## SERPIN domain-containing protein (SERPINB5) in Gallus gallus

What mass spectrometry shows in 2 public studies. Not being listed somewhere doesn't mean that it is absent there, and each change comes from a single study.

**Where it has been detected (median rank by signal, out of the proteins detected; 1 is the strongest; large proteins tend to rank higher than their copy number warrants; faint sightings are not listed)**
* bursa of Fabricius (Gallus gallus with Reticuloendotheliosis virus)  no. 2500 of 5600 (1 study)

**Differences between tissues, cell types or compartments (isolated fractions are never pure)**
* Gallus gallus embryo cells | migrasomes (collagen) vs cell body | 2.8× lower (n=3)
* Gallus gallus embryo cells | migrasomes (trypsin) vs cell body | 3.1× lower (n=2)